Title: Human HEK293 proteins co-purifying with GFP-tagged African swine fever virus protein MGF360-21R during infection

MGF360-21R belongs to multigene family 360, a set of related African swine fever virus (ASFV) genes linked to evasion of the host interferon response; this member was previously uncharacterised. HEK293 cells were transfected with GFP-MGF360-21R or GFP alone, infected with ASFV the next day, and lysed after a further 24 h. GFP complexes were captured on anti-GFP beads from nuclease-treated lysates.

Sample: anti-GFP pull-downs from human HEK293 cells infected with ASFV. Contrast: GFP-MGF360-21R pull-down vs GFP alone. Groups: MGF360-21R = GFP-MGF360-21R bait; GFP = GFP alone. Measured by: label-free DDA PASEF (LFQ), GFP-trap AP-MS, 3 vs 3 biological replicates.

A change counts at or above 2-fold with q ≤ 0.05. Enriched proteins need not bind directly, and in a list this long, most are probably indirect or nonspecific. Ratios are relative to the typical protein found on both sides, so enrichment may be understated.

Of 938 proteins compared, 184 were enriched.

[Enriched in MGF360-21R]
- PYCR2 (Pyrroline-5-carboxylate reductase 2) | 65x, 3/3 agree
- ELOC (Elongin-C) | 52x, 3/3 agree
- PYCR1 (Pyrroline-5-carboxylate reductase 1, mitochondrial) | 46x, 3/3 agree
- SLC25A1 (Tricarboxylate transport protein, mitochondrial) | 8.5x, 3/3 agree
- MDN1 (Midasin) | 8.5x, 3/3 agree
- DNAJA2 (DnaJ homolog subfamily A member 2) | 8.2x, 3/3 agree
- SEC61A1/SEC61A2 (Protein transport protein Sec61 subunit alpha isoform 1) | 8.1x, 3/3 agree
- PRPF6 (Pre-mRNA-processing factor 6) | 7.9x, 3/3 agree
- SLC25A11 (Mitochondrial 2-oxoglutarate/malate carrier protein) | 6.9x, 3/3 agree
- HUWE1 (E3 ubiquitin-protein ligase HUWE1) | 6.5x, 3/3 agree
- ATP2B1/ATP2B4 (Plasma membrane calcium-transporting ATPase 1) | 6.1x, 3/3 agree
- SLC25A3 (Solute carrier family 25 member 3) | 6.1x, 3/3 agree
- DHRS7B (Dehydrogenase/reductase SDR family member 7B) | 5.9x, 3/3 agree
- NUP205 (Nuclear pore complex protein Nup205) | 5.9x, 3/3 agree
- DNAJA1 (DnaJ homolog subfamily A member 1) | 5.9x, 3/3 agree
- SLC25A22 (Mitochondrial glutamate carrier 1) | 5.8x, 3/3 agree
- ATAD3A (ATPase family AAA domain-containing protein 3A) | 5.8x, 3/3 agree
- PRPF8 (Pre-mRNA-processing-splicing factor 8) | 5.8x, 3/3 agree
- SSR1 (Translocon-associated protein subunit alpha) | 5.7x, 3/3 agree
- RPL23A (Large ribosomal subunit protein uL23) | 5.7x, 3/3 agree
- DHCR7 (7-dehydrocholesterol reductase) | 5.6x, 3/3 agree
- SLC25A6 (ADP/ATP translocase 3) | 5.6x, 3/3 agree
- GCN1 (Stalled ribosome sensor GCN1) | 5.5x, 3/3 agree
- RPS27A/UBC/UBB (Ubiquitin-ribosomal protein eS31 fusion protein) | 5.4x, 3/3 agree
- NCLN (BOS complex subunit NCLN) | 5.2x, 3/3 agree
- FAF2 (FAS-associated factor 2) | 5.1x, 3/3 agree
- MSH6 (DNA mismatch repair protein Msh6) | 5x, 3/3 agree
- NOP56 (Nucleolar protein 56) | 5x, 3/3 agree
- TIMM50 (Mitochondrial import inner membrane translocase subunit TIM50) | 4.9x, 3/3 agree
- ERLIN2 (Erlin-2) | 4.7x, 3/3 agree
- PSMC2 (26S proteasome regulatory subunit 7) | 4.6x, 3/3 agree
- NUP133 (Nuclear pore complex protein Nup133) | 4.6x, 3/3 agree
- ATP5MK (ATP synthase F(0) complex subunit k, mitochondrial) | 4.6x, 3/3 agree
- SLC25A12 (Electrogenic aspartate/glutamate antiporter SLC25A12, mitochondrial) | 4.5x, 3/3 agree
- LBR (Delta(14)-sterol reductase LBR) | 4.5x, 3/3 agree
- COPB2 (Coatomer subunit beta') | 4.4x, 3/3 agree
- RPL36 (Large ribosomal subunit protein eL36) | 4.4x, 2/2 agree
- SLC16A1 (Monocarboxylate transporter 1) | 4.3x, 3/3 agree
- UNC45A (Protein unc-45 homolog A) | 4.3x, 3/3 agree
- NUP93 (Nuclear pore complex protein Nup93) | 4.3x, 3/3 agree
- EMD (Emerin) | 4.3x, 3/3 agree
- IMMT (MICOS complex subunit MIC60) | 4.2x, 3/3 agree
- COPA (Coatomer subunit alpha) | 4.1x, 3/3 agree
- ESYT2 (Extended synaptotagmin-2) | 4.1x, 3/3 agree
- POLR2B (DNA-directed RNA polymerase II subunit RPB2) | 4.1x, 3/3 agree
- IRS4 (Insulin receptor substrate 4) | 4x, 3/3 agree
- AUP1 (Lipid droplet-regulating VLDL assembly factor AUP1) | 4x, 3/3 agree
- ATP5F1A (ATP synthase F(1) complex subunit alpha, mitochondrial) | 3.9x, 3/3 agree
- AIFM1 (Apoptosis-inducing factor 1, mitochondrial) | 3.9x, 3/3 agree
- SLC25A13 (Electrogenic aspartate/glutamate antiporter SLC25A13, mitochondrial) | 3.9x, 3/3 agree
- SLC3A2 (Amino acid transporter heavy chain SLC3A2) | 3.8x, 3/3 agree
- RPL6 (Large ribosomal subunit protein eL6) | 3.8x, 3/3 agree
- XPO1 (Exportin-1) | 3.8x, 3/3 agree
- STT3A (Dolichyl-diphosphooligosaccharide--protein glycosyltransferase subunit STT3A) | 3.7x, 3/3 agree
- ATP2A2 (Sarcoplasmic/endoplasmic reticulum calcium ATPase 2) | 3.6x, 3/3 agree
- PHB2 (Prohibitin-2) | 3.6x, 3/3 agree
- PRPF19 (Pre-mRNA-processing factor 19) | 3.6x, 3/3 agree
- TECR (Very-long-chain enoyl-CoA reductase) | 3.6x, 3/3 agree
- PRKDC (DNA-dependent protein kinase catalytic subunit) | 3.5x, 3/3 agree
- CKAP4 (Cytoskeleton-associated protein 4) | 3.5x, 3/3 agree
- VCP (Transitional endoplasmic reticulum ATPase) | 3.4x, 3/3 agree
- AGK (Acylglycerol kinase, mitochondrial) | 3.4x, 3/3 agree
- CDK1 (Cyclin-dependent kinase 1) | 3.4x, 3/3 agree
- NOP2 (28S rRNA (cytosine(4447)-C(5))-methyltransferase) | 3.4x, 3/3 agree
- ECPAS (Proteasome adapter and scaffold protein ECM29) | 3.3x, 3/3 agree
- RPN2 (Dolichyl-diphosphooligosaccharide--protein glycosyltransferase subunit 2) | 3.3x, 3/3 agree
- DNAJA3 (DnaJ homolog subfamily A member 3, mitochondrial) | 3.3x, 3/3 agree
- ATP5MG (ATP synthase F(0) complex subunit g, mitochondrial) | 3.2x, 3/3 agree
- RPL18 (Large ribosomal subunit protein eL18) | 3.2x, 3/3 agree
- DPM1 (Dolichol-phosphate mannosyltransferase subunit 1) | 3.2x, 3/3 agree
- RCN2 (Reticulocalbin-2) | 3.2x, 3/3 agree
- XPO5 (Exportin-5) | 3.2x, 3/3 agree
- XPOT (Exportin-T) | 3.2x, 3/3 agree
- SLC25A4 (ADP/ATP translocase 1) | 3.1x, 3/3 agree
- NOP58 (Nucleolar protein 58) | 3.1x, 3/3 agree
- EIF4A1/EIF4A2 (Eukaryotic initiation factor 4A-I) | 3.1x, 3/3 agree
- GTF2I (General transcription factor II-I) | 3.1x, 3/3 agree
- ALDH3A2 (Aldehyde dehydrogenase family 3 member A2) | 3.1x, 3/3 agree
- GET4 (Golgi to ER traffic protein 4 homolog) | 3x, 3/3 agree
- SNRNP200 (U5 small nuclear ribonucleoprotein 200 kDa helicase) | 3x, 3/3 agree
- HNRNPM (Heterogeneous nuclear ribonucleoprotein M) | 3x, 3/3 agree
- SLC7A5 (Large neutral amino acids transporter small subunit 1) | 3x, 3/3 agree
- HACD3 (Very-long-chain (3R)-3-hydroxyacyl-CoA dehydratase 3) | 3x, 3/3 agree
- YTHDF2 (YTH domain-containing family protein 2) | 3x, 3/3 agree
- SLC25A5 (ADP/ATP translocase 2) | 3x, 3/3 agree
- HSD17B12 (Very-long-chain 3-oxoacyl-CoA reductase) | 3x, 3/3 agree
- MYBBP1A (Myb-binding protein 1A) | 2.9x, 3/3 agree
- EFTUD2 (116 kDa U5 small nuclear ribonucleoprotein component) | 2.9x, 3/3 agree
- NUP98 (Nuclear pore complex protein Nup98-Nup96) | 2.9x, 3/3 agree
- TUBB2A (Tubulin beta-2A chain) | 2.9x, 3/3 agree
- RFC3 (Replication factor C subunit 3) | 2.9x, 3/3 agree
- EIF3B (Eukaryotic translation initiation factor 3 subunit B) | 2.9x, 3/3 agree
- H2AZ2/H2AZ1/H2AC1 (Histone H2A.V) | 2.8x, 2/2 agree
- SMC1A (Structural maintenance of chromosomes protein 1A) | 2.8x, 3/3 agree
- RPL28 (Large ribosomal subunit protein eL28) | 2.8x, 3/3 agree
- ATP5F1C (ATP synthase F(1) complex subunit gamma, mitochondrial) | 2.8x, 3/3 agree
- LMNB1 (Lamin-B1) | 2.7x, 3/3 agree
- NUDC (Nuclear migration protein nudC) | 2.7x, 3/3 agree
- RPL8 (Large ribosomal subunit protein uL2) | 2.7x, 3/3 agree
- AP3M1 (AP-3 complex subunit mu-1) | 2.7x, 3/3 agree
- CHD4 (Chromodomain-helicase-DNA-binding protein 4) | 2.7x, 3/3 agree
- PSMC5 (26S proteasome regulatory subunit 8) | 2.6x, 3/3 agree
- CCT4 (T-complex protein 1 subunit delta) | 2.6x, 3/3 agree
- PFKL (ATP-dependent 6-phosphofructokinase, liver type) | 2.6x, 3/3 agree
- DYNC1H1 (Cytoplasmic dynein 1 heavy chain 1) | 2.5x, 3/3 agree
- DNM2 (Dynamin-2) | 2.5x, 3/3 agree
- HADHB (Trifunctional enzyme subunit beta, mitochondrial) | 2.5x, 3/3 agree
- RPSA (Small ribosomal subunit protein uS2) | 2.5x, 3/3 agree
- PRDX2 (Peroxiredoxin-2) | 2.5x, 3/3 agree
- RPN1 (Dolichyl-diphosphooligosaccharide--protein glycosyltransferase subunit 1) | 2.5x, 3/3 agree
- CCAR2 (Cell cycle and apoptosis regulator protein 2) | 2.5x, 3/3 agree
- COQ8A (Atypical kinase COQ8A, mitochondrial) | 2.5x, 3/3 agree
- SPCS3 (Signal peptidase complex subunit 3) | 2.5x, 3/3 agree
- CDK2 (Cyclin-dependent kinase 2) | 2.4x, 3/3 agree
- H1-2 (Histone H1.2) | 2.3x, 3/3 agree
- RPLP0 (Large ribosomal subunit protein uL10) | 2.3x, 3/3 agree
- SSR4 (Translocon-associated protein subunit delta) | 2.3x, 3/3 agree
- HEATR1 (HEAT repeat-containing protein 1) | 2.3x, 3/3 agree
- PSMD3 (26S proteasome non-ATPase regulatory subunit 3) | 2.3x, 3/3 agree
- SND1 (Staphylococcal nuclease domain-containing protein 1) | 2.3x, 3/3 agree
- RPL26/RPL26L1 (Large ribosomal subunit protein uL24) | 2.3x, 3/3 agree
- SEC61B (Protein transport protein Sec61 subunit beta) | 2.3x, 3/3 agree
- AP1B1 (AP-1 complex subunit beta-1) | 2.3x, 3/3 agree
- TCP1 (T-complex protein 1 subunit alpha) | 2.3x, 3/3 agree
- ELP1 (Elongator complex protein 1) | 2.2x, 3/3 agree
- EPRS1 (Bifunctional glutamate/proline--tRNA ligase) | 2.2x, 3/3 agree
- USP9X/USP9Y (Ubiquitin carboxyl-terminal hydrolase 9X) | 2.2x, 3/3 agree
- ATP1A1 (Sodium/potassium-transporting ATPase subunit alpha-1) | 2.2x, 3/3 agree
- CAD (Multifunctional protein CAD) | 2.2x, 3/3 agree
- CCT8 (T-complex protein 1 subunit theta) | 2.2x, 3/3 agree
- PGAM5 (Serine/threonine-protein phosphatase PGAM5, mitochondrial) | 2.2x, 3/3 agree
- ATP5PO (ATP synthase peripheral stalk subunit OSCP, mitochondrial) | 2.2x, 3/3 agree
- RPL12 (Large ribosomal subunit protein uL11) | 2.2x, 3/3 agree
- SMC4 (Structural maintenance of chromosomes protein 4) | 2.2x, 3/3 agree
- RPS11 (Small ribosomal subunit protein uS17) | 2.2x, 3/3 agree
- RPL7A (Large ribosomal subunit protein eL8) | 2.2x, 3/3 agree
- COPG2 (Coatomer subunit gamma-2) | 2.2x, 3/3 agree
- SARS1 (Serine--tRNA ligase, cytoplasmic) | 2.1x, 3/3 agree
- WRNIP1 (ATPase WRNIP1) | 2.1x, 3/3 agree
- RPS18 (Small ribosomal subunit protein uS13) | 2.1x, 3/3 agree
- EIF3I (Eukaryotic translation initiation factor 3 subunit I) | 2.1x, 3/3 agree
- BSG (Basigin) | 2.1x, 3/3 agree
- RPS13 (Small ribosomal subunit protein uS15) | 2.1x, 3/3 agree
- ARCN1 (Coatomer subunit delta) | 2.1x, 2/2 agree
- DCTN1 (Dynactin subunit 1) | 2.1x, 3/3 agree
- LRPPRC (Leucine-rich PPR motif-containing protein, mitochondrial) | 2.1x, 3/3 agree
- RPS14 (Small ribosomal subunit protein uS11) | 2x, 3/3 agree
- HSD17B11 (Estradiol 17-beta-dehydrogenase 11) | 2x, 3/3 agree
- RPL7 (Large ribosomal subunit protein uL30) | 2x, 3/3 agree
- RPL3 (Large ribosomal subunit protein uL3) | 2x, 3/3 agree

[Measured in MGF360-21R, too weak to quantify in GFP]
- HSPA6 (Heat shock 70 kDa protein 6) | 3/3 replicates
- CAD2068398 from African swine fever virus | 3/3 replicates
- UBE2D3/UBE2D2 (Ubiquitin-conjugating enzyme E2 D3) | 3/3 replicates
- DNAJB6 (DnaJ homolog subfamily B member 6) | 3/3 replicates
- AFG3L2 (Mitochondrial inner membrane m-AAA protease component AFG3L2) | 3/3 replicates
- OXA1L (Mitochondrial inner membrane protein OXA1L) | 3/3 replicates
- PGRMC1 (Membrane-associated progesterone receptor component 1) | 3/3 replicates
- SFXN4 (Sideroflexin-4) | 3/3 replicates
- NDUFS8 (NADH dehydrogenase [ubiquinone] iron-sulfur protein 8, mitochondrial) | 3/3 replicates
- FAR1 (Fatty acyl-CoA reductase 1) | 3/3 replicates
- NDUFA13 (NADH dehydrogenase [ubiquinone] 1 alpha subcomplex subunit 13) | 3/3 replicates
- HAX1 (HCLS1-associated protein X-1) | 3/3 replicates
- SIAH1 (E3 ubiquitin-protein ligase SIAH1) | 3/3 replicates
- MAGT1 (Dolichyl-diphosphooligosaccharide--protein glycosyltransferase subunit MAGT1) | 3/3 replicates
- NCAPG2 (Condensin-2 complex subunit G2) | 3/3 replicates
- SCO2 (Protein SCO2 homolog, mitochondrial) | 3/3 replicates
- FLII (Protein flightless-1 homolog) | 3/3 replicates
- PYCR3 (Pyrroline-5-carboxylate reductase 3) | 3/3 replicates
- CPT1A (Carnitine O-palmitoyltransferase 1, liver isoform) | 3/3 replicates
- EXOC4 (Exocyst complex component 4) | 3/3 replicates
- SEC22B (Vesicle-trafficking protein SEC22b) | 3/3 replicates
- SLC35B2 (Adenosine 3'-phospho 5'-phosphosulfate transporter 1) | 3/3 replicates
- POLD3 (DNA polymerase delta subunit 3) | 3/3 replicates
- GEMIN4 (Gem-associated protein 4) | 3/3 replicates
- UBR4 (E3 ubiquitin-protein ligase UBR4) | 3/3 replicates
- EIF2S1 (Eukaryotic translation initiation factor 2 subunit 1) | 3/3 replicates
- MED23 (Mediator of RNA polymerase II transcription subunit 23) | 3/3 replicates
- TELO2 (Telomere length regulation protein TEL2 homolog) | 3/3 replicates
- HS2ST1 (Heparan sulfate 2-O-sulfotransferase 1) | 3/3 replicates
- SACM1L (Phosphatidylinositol-3-phosphatase SAC1) | 3/3 replicates
- SLC25A20 (Mitochondrial carnitine/acylcarnitine carrier protein) | 3/3 replicates
- PPP6R3 (Serine/threonine-protein phosphatase 6 regulatory subunit 3) | 3/3 replicates
- SON (Protein SON) | 3/3 replicates
- TBC1D9B (TBC1 domain family member 9B) | 3/3 replicates

Besides the strongly enriched proline-synthesis enzymes PYCR1 and PYCR2 and Elongin-C, many hits are membrane proteins. These include mitochondrial carriers (SLC25A1, SLC25A3, SLC25A11), ER translocon and ER-associated components (SEC61A, SSR1, NCLN, FAF2) and respiratory-chain subunits. Chaperones (DNAJA1, DNAJA2, DNAJB6, HSPA6) and the ubiquitin ligase HUWE1 are also prominent, so part of this network may reflect handling of the overexpressed viral protein by protein quality-control machinery rather than specific binding.